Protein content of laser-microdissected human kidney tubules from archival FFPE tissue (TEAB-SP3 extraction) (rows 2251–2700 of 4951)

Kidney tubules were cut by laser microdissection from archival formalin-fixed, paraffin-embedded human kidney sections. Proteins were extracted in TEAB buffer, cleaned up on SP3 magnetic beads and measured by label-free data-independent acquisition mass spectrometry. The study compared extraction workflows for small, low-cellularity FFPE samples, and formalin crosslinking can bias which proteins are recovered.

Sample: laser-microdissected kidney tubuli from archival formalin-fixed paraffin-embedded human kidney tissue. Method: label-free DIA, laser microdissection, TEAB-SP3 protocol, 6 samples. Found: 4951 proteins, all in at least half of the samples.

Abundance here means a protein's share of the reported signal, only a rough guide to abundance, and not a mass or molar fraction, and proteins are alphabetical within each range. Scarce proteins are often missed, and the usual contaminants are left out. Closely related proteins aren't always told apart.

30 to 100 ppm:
A2A4G1
AAK1 [Q2M2I8]
AASDHPPT [Q9NRN7]
ABCC2 [Q92887]
ABCD4 [O14678]
ABRAXAS2 [Q15018]
ACBD5 [Q5T8D3]
ACOT11 [Q8WXI4]
ACTR10 [Q9NZ32]
ADH1C [P00326]
ADHFE1 [Q8IWW8]
ADNP [Q9H2P0]
AGFG1 [P52594]
AGO2 [Q9UKV8]
AGPAT5 [Q9NUQ2]
AGPS [O00116]
AGT [P01019]
AGTRAP [Q6RW13]
AIF1L [Q9BQI0]
AIMP2 [Q13155]
AKR1C3 [P42330]
AMFR [Q9UKV5]
ANXA9 [O76027]
AP3D1 [O14617]
APOM [O95445]
APOOL [Q6UXV4]
ARF6 [P62330]
ARFIP1 [P53367]
ARHGAP17 [Q68EM7]
ARID1B [Q8NFD5]
ARL3 [P36405]
ARSB [P15848]
ATL2 [Q8NHH9]
ATP6V1C2 [Q8NEY4]
ATP6V1D [Q9Y5K8]
ATXN2 [Q99700]
B2M [P61769]
BACC1 [Q8IXM2]
BCR [P11274]
BLOC1S3 [Q6QNY0]
BLVRA [P53004]
C19orf25 [Q9UFG5]
C8orf82 [Q6P1X6]
CACYBP [Q9HB71]
CAD [P27708]
CAPNS1 [P04632]
CAPS [Q13938]
CARHSP1 [Q9Y2V2]
CAVIN1 [Q6NZI2]
CCDC6 [Q16204]
CDK11B/CDK11A [P21127]
CDKN2AIP [Q9NXV6]
CENPV [Q7Z7K6]
CFD [P00746]
CFL2 [Q9Y281]
CHCHD2 [Q9Y6H1]
CHID1 [Q9BWS9]
CISD3 [P0C7P0]
CKAP5 [Q14008]
CKMT2 [P17540]
CLASP1 [Q7Z460]
CMPK2 [Q5EBM0]
COBL [O75128]
COG6 [Q9Y2V7]
COG8 [Q96MW5]
COL4A5 [P29400]
COL4A6 [Q14031]
COL7A1 [Q02388]
COMMD3 [Q9UBI1]
COMMD9 [Q9P000]
COMT [P21964]
COQ6 [Q9Y2Z9]
CORO1C [Q9ULV4]
CPSF3 [Q9UKF6]
CRADD [P78560]
CRIP2 [P52943]
CRYBG1 [Q9Y4K1]
CSPG4 [Q6UVK1]
CTBS [Q01459]
CUL1 [Q13616]
DAD1 [P61803]
DBN1 [Q16643]
DCN [P07585]
DDX28 [Q9NUL7]
DENND10P1/DENND10 [Q6NSW5]
DEPTOR [Q8TB45]
DHRS7 [Q9Y394]
DNAJB1 [P25685]
DOCK6 [Q96HP0]
DSG2 [Q14126]
ECM1 [Q16610]
ECPAS [Q5VYK3]
EEF1E1 [O43324]
EFEMP2 [O95967]
EGFR [P00533]
EGLN1 [Q9GZT9]
EIF2S2 [P20042]
EIF3H [O15372]
EIF4A2 [Q14240]
ELP1 [O95163]
EMG1 [Q92979]
EML2 [O95834]
ENOSF1 [Q7L5Y1]
ENPP6 [Q6UWR7]
EPCAM [P16422]
EPS15L1 [Q9UBC2]
EPS8 [Q12929]
ESPN [B1AK53]
EXOC2 [Q96KP1]
EXOC6B [Q9Y2D4]
EXOC7 [Q9UPT5]
EXOC8 [Q8IYI6]
FAM120C [Q9NX05]
FAM83H [Q6ZRV2]
FIS1 [Q9Y3D6]
FKBP5 [Q13451]
FLYWCH2 [Q96CP2]
FMO5 [P49326]
FN3KRP [Q9HA64]
FOXK1 [P85037]
FRAS1 [Q86XX4]
FTSJ3 [Q8IY81]
GAMT [Q14353]
GATAD2A [Q86YP4]
GATAD2B [Q8WXI9]
GCLC [P48506]
GGA2 [Q9UJY4]
GIGYF2 [Q6Y7W6]
GIPC1 [O14908]
GLUD2 [P49448]
GMFB [P60983]
GNL1 [P36915]
GOLGA2 [Q08379]
GPD2 [P43304]
GPX4 [P36969]
GTPBP10 [A4D1E9]
GYG1 [P46976]
H2AZ1/H2AZ2 [P0C0S5]
HACD3 [Q9P035]
HECTD3 [Q5T447]
HLA-C [P10321]
HLA-DQB1 [P01920]
HMGA1 [P17096]
HMGCS1 [Q01581]
HNRNPUL1 [Q9BUJ2]
HSD17B14 [Q9BPX1]
INSR [P06213]
ISOC2 [Q96AB3]
ISYNA1 [Q9NPH2]
ITGA2 [P17301]
KANK3 [Q6NY19]
KIF3B [O15066]
KLHDC7A [Q5VTJ3]
KPNA3 [O00505]
L3HYPDH [Q96EM0]
LAMA4 [Q16363]
LCMT1 [Q9UIC8]
LGMN [Q99538]
LRRC41 [Q15345]
LSM6 [P62312]
LSS [P48449]
LTBP4 [Q8N2S1]
LTF [P02788]
LUC7L [Q9NQ29]
LYN [P07948]
LYPLA2 [O95372]
LZTFL1 [Q9NQ48]
MAPRE3 [Q9UPY8]
MAVS [Q7Z434]
MCTS1 [Q9ULC4]
MED23 [Q9ULK4]
MEMO1 [Q9Y316]
METTL26 [Q96S19]
MGAT1 [P26572]
MGP [P08493]
MIOS [Q9NXC5]
MISP [Q8IVT2]
MMRN2 [Q9H8L6]
MPDZ [O75970]
MRPL10 [Q7Z7H8]
MRPL17 [Q9NRX2]
MRPL21 [Q7Z2W9]
MRPL34 [Q9BQ48]
MRPL4 [Q9BYD3]
MRPS15 [P82914]
MRPS5 [P82675]
MTM1 [Q13496]
MYADM [Q96S97]
MYBBP1A [Q9BQG0]
MYDGF [Q969H8]
MYO7A [Q13402]
NACA [E9PAV3]
NAPG [Q99747]
NARS2 [Q96I59]
NCSTN [Q92542]
NDUFAF5 [Q5TEU4]
NDUFB6 [O95139]
NDUFS5 [O43920]
NEB [P20929]
NECAP2 [Q9NVZ3]
NEDD4L [Q96PU5]
NFASC [O94856]
NFKB2 [Q00653]
NFU1 [Q9UMS0]
NHLRC3 [Q5JS37]
NHSL3 [Q9P206]
NIF3L1 [Q9GZT8]
NIPSNAP3A [Q9UFN0]
NOLC1 [Q14978]
NOMO2 [Q5JPE7]
NUDT16 [Q96DE0]
NUP133 [Q8WUM0]
NUP153 [P49790]
NUP155 [O75694]
NUP88 [Q99567]
OCLN [Q16625]
OSBPL8 [Q9BZF1]
PACS1 [Q6VY07]
PAK1 [Q13153]
PARP10 [Q53GL7]
PAXX [Q9BUH6]
PDCD6 [O75340]
PDK3 [Q15120]
PDLIM4 [P50479]
PDZD11 [Q5EBL8]
PEA15 [Q15121]
PEX5 [P50542]
PFKP [Q01813]
PHKB [Q93100]
PHKG2 [P15735]
PHPT1 [Q9NRX4]
PIK3C3 [Q8NEB9]
PITHD1 [Q9GZP4]
PITPNA [Q00169]
PITPNB [P48739]
PLA2G4F [Q68DD2]
PLBD1 [Q6P4A8]
PLBD2 [Q8NHP8]
PLD3 [Q8IV08]
PLEKHA1 [Q9HB21]
PLOD3 [O60568]
PNKP [Q96T60]
PODXL [O00592]
PPFIA1 [Q13136]
PPFIBP2 [Q8ND30]
PPOX [P50336]
PPP1R2/PPP1R2B [P41236]
PPP3CA [Q08209]
PPP6C [O00743]
PPT1 [P50897]
PREP [P48147]
PRKAG1 [P54619]
PRKAR2B [P31323]
PROM2 [Q8N271]
PRRC2A [P48634]
PSMA4 [P25789]
PSMD14 [O00487]
PTCD3 [Q96EY7]
PTGES2 [Q9H7Z7]
PUM2 [Q8TB72]
QKI [Q96PU8]
RAB24 [Q969Q5]
RAB29 [O14966]
RAB35 [Q15286]
RAB3GAP2 [Q9H2M9]
RAB8A [P61006]
RAB9A [P51151]
RABEP1 [Q15276]
RAE1 [P78406]
RALB [P11234]
RANBP3 [Q9H6Z4]
RAP2B [P61225]
RBM10 [P98175]
RBM12B [Q8IXT5]
RBM15 [Q96T37]
RDH13 [Q8NBN7]
REXO2 [Q9Y3B8]
RMDN1 [Q96DB5]
RNASE1 [P07998]
RNF20 [Q5VTR2]
ROCK1 [Q13464]
RPL37A [P61513]
RPN2 [P04844]
RPS17 [P08708]
RRP9 [O43818]
RSL1D1 [O76021]
RTF1 [Q92541]
SARG [Q9BW04]
SARS1 [P49591]
SASH1 [O94885]
SCRN2 [Q96FV2]
SDC1 [P18827]
SDC4 [P31431]
SDR39U1 [Q9NRG7]
SEC23IP [Q9Y6Y8]
SEC24B [O95487]
SEC61G [P60059]
SELENOH [Q8IZQ5]
SERPIND1 [P05546]
SERPINH1 [P50454]
SF3A2 [Q15428]
SFN [P31947]
SFXN4 [Q6P4A7]
SH3KBP1 [Q96B97]
SIRT3 [Q9NTG7]
SLC12A9 [Q9BXP2]
SLC22A12 [Q96S37]
SLC35B2 [Q8TB61]
SMAD3 [P84022]
SMARCC2 [Q8TAQ2]
SNAP29 [O95721]
SNRNP70 [P08621]
SNU13 [P55769]
SNX30 [Q5VWJ9]
SPATS2L [Q9NUQ6]
SRP14 [P37108]
SRP68 [Q9UHB9]
SSB [P05455]
SSRP1 [Q08945]
STAT3 [P40763]
STK24 [Q9Y6E0]
STT3A [P46977]
STT3B [Q8TCJ2]
SUGP2 [Q8IX01]
SULT1A1 [P50225]
SULT1C2 [O00338]
SUPT5H [O00267]
SUPT6H [Q7KZ85]
SUPV3L1 [Q8IYB8]
SUSD2 [Q9UGT4]
SYNE1 [Q8NF91]
TACO1 [Q9BSH4]
TAP1 [Q03518]
TBC1D17 [Q9HA65]
TBC1D4 [O60343]
TFIP11 [Q9UBB9]
TFRC [P02786]
TGFB1I1 [O43294]
THYN1 [Q9P016]
TIMM10 [P62072]
TIMM21 [Q9BVV7]
TIMM50 [Q3ZCQ8]
TMEM160 [Q9NX00]
TOP2B [Q02880]
TP53BP1 [Q12888]
TRAPPC12 [Q8WVT3]
TRIM47 [Q96LD4]
TRIP12 [Q14669]
TRMU [O75648]
TRUB1 [Q8WWH5]
TTC7B [Q86TV6]
TUBB4A [P04350]
UBE2I [P63279]
UBE2R2 [Q712K3]
UBLCP1 [Q8WVY7]
UBQLN4 [Q9NRR5]
UGT2A2 [P0DTE5]
UGT2A3 [Q6UWM9]
UPB1 [Q9UBR1]
USP10 [Q14694]
USP14 [P54578]
USP24 [Q9UPU5]
USP4 [Q13107]
VARS2 [Q5ST30]
VBP1 [P61758]
VPS29 [Q9UBQ0]
VPS51 [Q9UID3]
WARS2 [Q9UGM6]
WDR11 [Q9BZH6]
WDR44 [Q5JSH3]
WTAP [Q15007]
XAB2 [Q9HCS7]
XPC [Q01831]
YAP1 [P46937]
YARS1 [P54577]
YBX3 [P16989]
ZFR [Q96KR1]
ZNF512 [Q96ME7]
ZNRF2 [Q8NHG8]

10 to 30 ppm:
ABRACL [Q9P1F3]
ACAP2 [Q15057]
ADAM10 [O14672]
AHCTF1 [Q8WYP5]
AKAP9 [Q99996]
AMOT [Q4VCS5]
ANG [P03950]
ANP32B [Q92688]
ARAF [P10398]
ARHGEF7 [Q14155]
ARSF [P54793]
BCAS2 [O75934]
CAPZA2 [P47755]
CARS1 [P49589]
CAVIN3 [Q969G5]
CFHR2 [P36980]
CHCHD1 [Q96BP2]
CLIP2 [Q9UDT6]
CMTM4 [Q8IZR5]
CNOT3 [O75175]
COBLL1 [Q53SF7]
CSNK1A1 [P48729]
CSNK1E [P49674]
CSNK2A2 [P19784]
CYP51A1 [Q16850]
DCDC2 [Q9UHG0]
DEFA1/DEFA3 [P59665]
DFFA [O00273]
DHX29 [Q7Z478]
DNAJC19 [Q96DA6]
DRG2 [P55039]
EIF2B3 [Q9NR50]
GGCX [P38435]
GLA [P06280]
GLTP [Q9NZD2]
GPC4 [O75487]
GUK1 [Q16774]
H1-3 [P16402]
HSPBP1 [Q9NZL4]
LCLAT1 [Q6UWP7]
LPA [P08519]
MRPL37 [Q9BZE1]
MRPL46 [Q9H2W6]
MRPS2 [Q9Y399]
MTSS1 [O43312]
NME6 [O75414]
PAAF1 [Q9BRP4]
PARS2 [Q7L3T8]
PAWR [Q96IZ0]
PCNP [Q8WW12]
PEX11G [Q96HA9]
PLIN3 [O60664]
PPM1K [Q8N3J5]
PRKCA [P17252]
PYGM [P11217]
RAB8B [Q92930]
RBMXL1 [Q96E39]
RELCH [Q9P260]
RSU1 [Q15404]
SCYL1 [Q96KG9]
SERPINB8 [P50452]
SLC25A42 [Q86VD7]
SMAP2 [Q8WU79]
SMPD1 [P17405]
SNRPE [P62304]
STRN [O43815]
TFB2M [Q9H5Q4]
TMX4 [Q9H1E5]
TOM1L2 [Q6ZVM7]
TUBGCP3 [Q96CW5]
WRNIP1 [Q96S55]